**Saccharomyces cerevisiae ECI1 3,2-trans-enoyl-CoA isomerase**

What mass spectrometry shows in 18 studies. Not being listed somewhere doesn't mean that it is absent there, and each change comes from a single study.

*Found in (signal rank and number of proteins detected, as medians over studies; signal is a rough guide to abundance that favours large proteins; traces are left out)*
- cultured cells — no. 2200 of 3900 (11 studies, middle half 1200 to 2500)

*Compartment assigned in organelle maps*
- peroxisome — yeast cells

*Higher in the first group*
- diploid SK1 budding yeast cells | 10 h vs 0 h in sporulation medium | 1.6-fold (n=3)
- Saccharomyces cerevisiae BY4741 cells | 2 h glycerol at 37°C vs glucose, wild type | 3.8-fold (n=4)
- Saccharomyces cerevisiae cells | ethanol vs glucose as carbon source, wild type | 3.6-fold (n=4)
- whole cells of Saccharomyces cerevisiae strain BY4741 | oleate vs glucose as carbon source | 28-fold (n=4)
- haploid Saccharomyces cerevisiae cells grown in SCD medium | glucose starvation in SC medium for 20 h vs exponential growth in glucose medium | 8.5-fold (n=4)

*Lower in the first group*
- Saccharomyces cerevisiae chemostat cultures at dilution rate 0.2 per hour | nitrogen limitation (C/N 30) vs carbon limitation | 3-fold (n=2)
- Saccharomyces cerevisiae chemostat cultures at dilution rate 0.2 per hour | nitrogen limitation (C/N 50) vs carbon limitation | 3.9-fold (n=2)
- Saccharomyces cerevisiae chemostat cultures at dilution rate 0.2 per hour | nitrogen limitation (C/N 115) vs carbon limitation | 3.7-fold (n=2)
- Saccharomyces cerevisiae cells | 2 h recovery vs YPE growth, wild type | 1.6-fold (n=3)
- Saccharomyces cerevisiae W303-derived yeast cells | atg13 deletion vs wild type, both under nitrogen starvation | 1.6-fold (n=3)
- haploid Saccharomyces cerevisiae cells grown in SCD medium | antimycin A vs no antimycin A, 20 h glucose starvation | 6.3-fold (n=4)